**Proteins in human endocervical mucus under ovarian suppression without estradiol (rows 1–246 of 2953)**

Endocervical mucus was aspirated from the cervical canal of a woman in a contraceptive trial whose ovaries were suppressed with leuprolide, a GnRH agonist that shuts down ovarian hormone production. This sample was taken in the condition without estradiol add-back, when the mucus is scant and thick. Estrogen normally makes cervical mucus abundant and watery, while progestins thicken it.

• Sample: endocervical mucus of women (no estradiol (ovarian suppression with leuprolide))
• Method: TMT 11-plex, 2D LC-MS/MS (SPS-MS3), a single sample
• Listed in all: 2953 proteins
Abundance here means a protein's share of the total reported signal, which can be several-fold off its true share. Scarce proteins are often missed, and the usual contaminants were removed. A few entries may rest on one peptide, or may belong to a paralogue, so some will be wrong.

| rank | symbol | name | share (%) |
| --- | --- | --- | --- |
| 1 | ALB | Albumin | 40 |
| 2 | S100A9 | Protein S100-A9 | 4.7 |
| 3 | S100A8 | Protein S100-A8 | 4.1 |
| 4 | TF | Serotransferrin | 3.9 |
| 5 | IGKC | Immunoglobulin kappa constant | 2.5 |
| 6 | C3 | Complement C3 | 2.3 |
| 7 | APOA1 | Apolipoprotein A-I | 1.8 |
| 8 | SERPINA1 | Alpha-1-antitrypsin | 1.6 |
| 9 | MUC5B | Mucin-5B | 1.5 |
| 10 | IGHG1 | Immunoglobulin heavy constant gamma 1 | 1.2 |
| 11 | LTF | Lactotransferrin | 0.98 |
| 12 | DEFA1 | Neutrophil defensin 1 | 0.85 |
| 13 | IGHA1 | Immunoglobulin heavy constant alpha 1 | 0.81 |
| 14 | FGG | Fibrinogen gamma chain | 0.77 |
| 15 | PIGR | Polymeric immunoglobulin receptor | 0.62 |
| 16 | FGB | Fibrinogen beta chain | 0.58 |
| 17 | GC | Vitamin D-binding protein | 0.54 |
| 18 | MPO | Myeloperoxidase | 0.51 |
| 19 | BPIFB1 | BPI fold-containing family B member 1 | 0.49 |
| 20 | IGLC2 | Immunoglobulin lambda constant 2 | 0.43 |
| 21 | APOA2 | Apolipoprotein A-II | 0.42 |
| 22 | LCN2 | Neutrophil gelatinase-associated lipocalin | 0.4 |
| 23 | ACTB | Actin, cytoplasmic 1 | 0.4 |
| 24 | LYZ | Lysozyme C | 0.39 |
| 25 | HPX | Hemopexin | 0.38 |
| 26 | A2M | Alpha-2-macroglobulin | 0.37 |
| 27 | H4C1 | Histone H4 | 0.37 |
| 28 | MYH9 | Myosin-9 | 0.36 |
| 29 | GAPDH | Glyceraldehyde-3-phosphate dehydrogenase | 0.35 |
| 30 | HP | Haptoglobin | 0.3 |
| 31 | TKT | Transketolase | 0.3 |
| 32 | S100A12 | Protein S100-A12 | 0.3 |
| 33 | MUC5AC | Mucin-5AC | 0.29 |
| 34 | CP | Ceruloplasmin | 0.29 |
| 35 | SERPINC1 | Antithrombin-III | 0.28 |
| 36 | HBA1 | Hemoglobin subunit alpha | 0.28 |
| 37 | FGA | Fibrinogen alpha chain | 0.28 |
| 38 | ENO1 | Alpha-enolase | 0.27 |
| 39 | AHSG | Alpha-2-HS-glycoprotein | 0.26 |
| 40 | LCP1 | Plastin-2 | 0.25 |
| 41 | IGHG2 | Immunoglobulin heavy constant gamma 2 | 0.25 |
| 42 | SERPINB1 | Leukocyte elastase inhibitor | 0.25 |
| 43 | SERPINA3 | Alpha-1-antichymotrypsin | 0.24 |
| 44 | ANXA2 | Annexin A2 | 0.24 |
| 45 | APOB | Apolipoprotein B-100 | 0.24 |
| 46 | PKM | Pyruvate kinase PKM | 0.23 |
| 47 | ELANE | Neutrophil elastase | 0.23 |
| 48 | PFN1 | Profilin-1 | 0.23 |
| 49 | ANXA1 | Annexin A1 | 0.22 |
| 50 | TTR | Transthyretin | 0.22 |
| 51 | GSN | Gelsolin | 0.22 |
| 52 | ORM1 | Alpha-1-acid glycoprotein 1 | 0.19 |
| 53 | AZU1 | Azurocidin | 0.19 |
| 54 | CTSG | Cathepsin G | 0.19 |
| 55 | IGHM | Immunoglobulin heavy constant mu | 0.18 |
| 56 | H2BC12 | Histone H2B type 1-K | 0.18 |
| 57 | DSP | Desmoplakin | 0.18 |
| 58 | CFB | Complement factor B | 0.17 |
| 59 | CFH | Complement factor H | 0.17 |
| 60 | ANXA3 | Annexin A3 | 0.16 |
| 61 | AHNAK | Neuroblast differentiation-associated protein AHNAK | 0.15 |
| 62 | CORO1A | Coronin-1A | 0.14 |
| 63 | VIM | Vimentin | 0.14 |
| 64 | SLPI | Antileukoproteinase | 0.13 |
| 65 | FLNA | Filamin-A | 0.13 |
| 66 | IGHA2 | Immunoglobulin heavy constant alpha 2 | 0.13 |
| 67 | EEF1A1 | Elongation factor 1-alpha 1 | 0.12 |
| 68 | JCHAIN | Immunoglobulin J chain | 0.12 |
| 69 | SERPING1 | Plasma protease C1 inhibitor | 0.12 |
| 70 | CLTC | Clathrin heavy chain 1 | 0.12 |
| 71 | ARHGDIB | Rho GDP-dissociation inhibitor 2 | 0.12 |
| 72 | FN1 | Fibronectin | 0.12 |
| 73 | GPI | Glucose-6-phosphate isomerase | 0.12 |
| 74 | PGD | 6-phosphogluconate dehydrogenase, decarboxylating | 0.12 |
| 75 | MSN | Moesin | 0.12 |
| 76 | S100A6 | Protein S100-A6 | 0.11 |
| 77 | ANXA6 | Annexin A6 | 0.11 |
| 78 | HSPA8 | Heat shock cognate 71 kDa protein | 0.11 |
| 79 | ACTC1 | Actin, alpha cardiac muscle 1 | 0.11 |
| 80 | CAP1 | Adenylyl cyclase-associated protein 1 | 0.11 |
| 81 | A2ML1 | Alpha-2-macroglobulin-like protein 1 | 0.11 |
| 82 | CFL1 | Cofilin-1 | 0.11 |
| 83 | CAT | Catalase | 0.1 |
| 84 | HSPA5 | Endoplasmic reticulum chaperone BiP | 0.1 |
| 85 | FCGBP | IgGFc-binding protein | 0.1 |
| 86 | HBB | Hemoglobin subunit beta | 0.1 |
| 87 | MNDA | Myeloid cell nuclear differentiation antigen | 0.1 |
| 88 | A1BG | Alpha-1B-glycoprotein | 0.1 |
| 89 | CALR | Calreticulin | 0.1 |
| 90 | PPL | Periplakin | 0.095 |
| 91 | TALDO1 | Transaldolase | 0.094 |
| 92 | P4HB | Protein disulfide-isomerase | 0.093 |
| 93 | APOC1 | Apolipoprotein C-I | 0.092 |
| 94 | GSTP1 | Glutathione S-transferase P | 0.092 |
| 95 | H2BC11 | Histone H2B type 1-J | 0.091 |
| 96 | MMP9 | Matrix metalloproteinase-9 | 0.091 |
| 97 | PGK1 | Phosphoglycerate kinase 1 | 0.09 |
| 98 | PYGL | Glycogen phosphorylase, liver form | 0.09 |
| 99 | ACTN1 | Alpha-actinin-1 | 0.089 |
| 100 | PLG | Plasminogen | 0.087 |
| 101 | CAMP | Cathelicidin antimicrobial peptide | 0.085 |
| 102 | DYNC1H1 | Cytoplasmic dynein 1 heavy chain 1 | 0.085 |
| 103 | KNG1 | Kininogen-1 | 0.084 |
| 104 | LTA4H | Leukotriene A-4 hydrolase | 0.082 |
| 105 | IQGAP1 | Ras GTPase-activating-like protein IQGAP1 | 0.081 |
| 106 | S100A11 | Protein S100-A11 | 0.081 |
| 107 | H1-2 | Histone H1.2 | 0.08 |
| 108 | TPI1 | Triosephosphate isomerase | 0.079 |
| 109 | IGLL5 | Immunoglobulin lambda-like polypeptide 5 | 0.078 |
| 110 | AFM | Afamin | 0.078 |
| 111 | APOH | Beta-2-glycoprotein 1 | 0.077 |
| 112 | LDHA | L-lactate dehydrogenase A chain | 0.076 |
| 113 | EEF2 | Elongation factor 2 | 0.076 |
| 114 | PSAP | Prosaposin | 0.075 |
| 115 | BPI | Bactericidal permeability-increasing protein | 0.075 |
| 116 | TLN1 | Talin-1 | 0.073 |
| 117 | ALDOA | Fructose-bisphosphate aldolase A | 0.073 |
| 118 | OLFM4 | Olfactomedin-4 | 0.072 |
| 119 | PRTN3 | Myeloblastin | 0.071 |
| 120 | PLEC | Plectin | 0.071 |
| 121 | HSPA1A | Heat shock 70 kDa protein 1A | 0.07 |
| 122 | VTN | Vitronectin | 0.069 |
| 123 | ITGB2 | Integrin beta-2 | 0.067 |
| 124 | SERPINF2 | Alpha-2-antiplasmin | 0.067 |
| 125 | ACTN4 | Alpha-actinin-4 | 0.066 |
| 126 | APOA4 | Apolipoprotein A-IV | 0.066 |
| 127 | HRG | Histidine-rich glycoprotein | 0.066 |
| 128 | PDIA3 | Protein disulfide-isomerase A3 | 0.065 |
| 129 | HMGB2 | High mobility group protein B2 | 0.063 |
| 130 | VCL | Vinculin | 0.062 |
| 131 | ARPC2 | Actin-related protein 2/3 complex subunit 2 | 0.062 |
| 132 | PGAM1 | Phosphoglycerate mutase 1 | 0.062 |
| 133 | H2AC4 | Histone H2A type 1-B/E | 0.061 |
| 134 | ORM2 | Alpha-1-acid glycoprotein 2 | 0.061 |
| 135 | RPS27A | Ubiquitin-ribosomal protein eS31 fusion protein | 0.061 |
| 136 | BASP1 | Brain acid soluble protein 1 | 0.06 |
| 137 | TXN | Thioredoxin | 0.06 |
| 138 | HSP90B1 | Endoplasmin | 0.059 |
| 139 | H1-5 | Histone H1.5 | 0.059 |
| 140 | STOM | Stomatin | 0.059 |
| 141 | G6PD | Glucose-6-phosphate 1-dehydrogenase | 0.058 |
| 142 | MYL6 | Myosin light polypeptide 6 | 0.055 |
| 143 | SFN | 14-3-3 protein sigma | 0.054 |
| 144 | PDCD6IP | Programmed cell death 6-interacting protein | 0.054 |
| 145 | IGHV3-7 | Immunoglobulin heavy variable 3-7 | 0.053 |
| 146 | IGHV5-51 | Immunoglobulin heavy variable 5-51 | 0.052 |
| 147 | PPIA | Peptidyl-prolyl cis-trans isomerase A | 0.052 |
| 148 | HSPB1 | Heat shock protein beta-1 | 0.052 |
| 149 | IGHG4 | Immunoglobulin heavy constant gamma 4 | 0.051 |
| 150 | ITIH4 | Inter-alpha-trypsin inhibitor heavy chain H4 | 0.051 |
| 151 | WFDC2 | WAP four-disulfide core domain protein 2 | 0.051 |
| 152 | YWHAZ | 14-3-3 protein zeta/delta | 0.05 |
| 153 | WDR1 | WD repeat-containing protein 1 | 0.049 |
| 154 | HSP90AB1 | Heat shock protein HSP 90-beta | 0.048 |
| 155 | FABP5 | Fatty acid-binding protein 5 | 0.048 |
| 156 | ANXA4 | Annexin A4 | 0.047 |
| 157 | S100A4 | Protein S100-A4 | 0.047 |
| 158 | CLIC1 | Chloride intracellular channel protein 1 | 0.047 |
| 159 | JUP | Junction plakoglobin | 0.046 |
| 160 | CANX | Calnexin | 0.046 |
| 161 | IGKV4-1 | Immunoglobulin kappa variable 4-1 | 0.046 |
| 162 | EZR | Ezrin | 0.046 |
| 163 | IGHG3 | Immunoglobulin heavy constant gamma 3 | 0.045 |
| 164 | LRG1 | Leucine-rich alpha-2-glycoprotein | 0.045 |
| 165 | ITGAM | Integrin alpha-M | 0.045 |
| 166 | ITIH2 | Inter-alpha-trypsin inhibitor heavy chain H2 | 0.044 |
| 167 | SPTAN1 | Spectrin alpha chain, non-erythrocytic 1 | 0.044 |
| 168 | HSP90AA1 | Heat shock protein HSP 90-alpha | 0.042 |
| 169 | F2 | Prothrombin | 0.042 |
| 170 | IGKV2D-29 | Immunoglobulin kappa variable 2D-29 | 0.042 |
| 171 | SOD2 | Superoxide dismutase [Mn], mitochondrial | 0.042 |
| 172 | CRNN | Cornulin | 0.042 |
| 173 | LGALS3BP | Galectin-3-binding protein | 0.041 |
| 174 | LUM | Lumican | 0.041 |
| 175 | GDI2 | Rab GDP dissociation inhibitor beta | 0.04 |
| 176 | MUC16 | Mucin-16 | 0.04 |
| 177 | CLU | Clusterin | 0.04 |
| 178 | HNRNPC | Heterogeneous nuclear ribonucleoproteins C1/C2 | 0.04 |
| 179 | PRDX6 | Peroxiredoxin-6 | 0.039 |
| 180 | ATP1A1 | Sodium/potassium-transporting ATPase subunit alpha-1 | 0.039 |
| 181 | ANXA5 | Annexin A5 | 0.039 |
| 182 | AKR1B10 | Aldo-keto reductase family 1 member B10 | 0.039 |
| 183 | S100P | Protein S100-P | 0.036 |
| 184 | AZGP1 | Zinc-alpha-2-glycoprotein | 0.036 |
| 185 | HNRNPK | Heterogeneous nuclear ribonucleoprotein K | 0.036 |
| 186 | VCP | Transitional endoplasmic reticulum ATPase | 0.036 |
| 187 | FERMT3 | Fermitin family homolog 3 | 0.036 |
| 188 | COTL1 | Coactosin-like protein | 0.036 |
| 189 | EVPL | Envoplakin | 0.035 |
| 190 | IGHV4-34 | Immunoglobulin heavy variable 4-34 | 0.035 |
| 191 | C4BPA | C4b-binding protein alpha chain | 0.035 |
| 192 | NAMPT | Nicotinamide phosphoribosyltransferase | 0.035 |
| 193 | PRDX5 | Peroxiredoxin-5, mitochondrial | 0.034 |
| 194 | MMP8 | Neutrophil collagenase | 0.033 |
| 195 | SERPINF1 | Pigment epithelium-derived factor | 0.033 |
| 196 | PLBD1 | Phospholipase B-like 1 | 0.032 |
| 197 | MELTF | Melanotransferrin | 0.032 |
| 198 | CAPN1 | Calpain-1 catalytic subunit | 0.032 |
| 199 | CAPG | Macrophage-capping protein | 0.032 |
| 200 | MVP | Major vault protein | 0.031 |
| 201 | CTSB | Cathepsin B | 0.031 |
| 202 | FLNB | Filamin-B | 0.031 |
| 203 | APOD | Apolipoprotein D | 0.031 |
| 204 | ACTR3 | Actin-related protein 3 | 0.031 |
| 205 | UBA1 | Ubiquitin-like modifier-activating enzyme 1 | 0.031 |
| 206 | VAT1 | Synaptic vesicle membrane protein VAT-1 homolog | 0.03 |
| 207 | TIMP1 | Metalloproteinase inhibitor 1 | 0.03 |
| 208 | GCA | Grancalcin | 0.03 |
| 209 | NPEPPS | Puromycin-sensitive aminopeptidase | 0.03 |
| 210 | LMNB1 | Lamin-B1 | 0.03 |
| 211 | CALM1 | Calmodulin-1 | 0.03 |
| 212 | CLC | Galectin-10 | 0.03 |
| 213 | IGKV3-11 | Immunoglobulin kappa variable 3-11 | 0.03 |
| 214 | PSME1 | Proteasome activator complex subunit 1 | 0.029 |
| 215 | PNP | Purine nucleoside phosphorylase | 0.029 |
| 216 | YWHAB | 14-3-3 protein beta/alpha | 0.029 |
| 217 | CSTB | Cystatin-B | 0.029 |
| 218 | FOLR3 | Folate receptor gamma | 0.029 |
| 219 | AGT | Angiotensinogen | 0.029 |
| 220 | C5 | Complement C5 | 0.029 |
| 221 | PRG2 | Bone marrow proteoglycan | 0.029 |
| 222 | HMGB1 | High mobility group protein B1 | 0.029 |
| 223 | CTSD | Cathepsin D | 0.028 |
| 224 | EPX | Eosinophil peroxidase | 0.028 |
| 225 | CPNE3 | Copine-3 | 0.028 |
| 226 | MDH1 | Malate dehydrogenase, cytoplasmic | 0.028 |
| 227 | PADI4 | Protein-arginine deiminase type-4 | 0.028 |
| 228 | NIBAN2 | Protein Niban 2 | 0.028 |
| 229 | NCF1 | Neutrophil cytosol factor 1 | 0.027 |
| 230 | CDC42 | Cell division control protein 42 homolog | 0.027 |
| 231 | CAPZB | F-actin-capping protein subunit beta | 0.027 |
| 232 | LDHB | L-lactate dehydrogenase B chain | 0.027 |
| 233 | APMAP | Adipocyte plasma membrane-associated protein | 0.027 |
| 234 | SPTBN1 | Spectrin beta chain, non-erythrocytic 1 | 0.026 |
| 235 | LMNA | Prelamin-A/C | 0.026 |
| 236 | PDIA4 | Protein disulfide-isomerase A4 | 0.026 |
| 237 | RNASE3 | Eosinophil cationic protein | 0.026 |
| 238 | NME2 | Nucleoside diphosphate kinase B | 0.026 |
| 239 | H2AX | Histone H2AX | 0.026 |
| 240 | ATP5F1A | ATP synthase F(1) complex subunit alpha, mitochondrial | 0.026 |
| 241 | PPIB | Peptidyl-prolyl cis-trans isomerase B | 0.026 |
| 242 | TMSB4X | Thymosin beta-4 | 0.025 |
| 243 | ARPC1B | Actin-related protein 2/3 complex subunit 1B | 0.025 |
| 244 | S100A14 | Protein S100-A14 | 0.025 |
| 245 | IGHV4-28 | Immunoglobulin heavy variable 4-28 | 0.025 |
| 246 | IGKV3-20 | Immunoglobulin kappa variable 3-20 | 0.024 |

Plasma proteins lead the list, with albumin well ahead, followed by transferrin, immunoglobulin kappa, complement C3 and apolipoprotein A-I. This reflects serum transudate and secretory immunity in the mucus. Neutrophil proteins (S100A8/A9, defensin 1, myeloperoxidase, lipocalin-2, elastase) are prominent alongside the gel-forming mucins MUC5B and MUC5AC, and some of the fibrinogen and hemoglobin may come from blood picked up during sampling. Values are each protein's share of the sample's total reporter-ion intensity, not absolute amounts.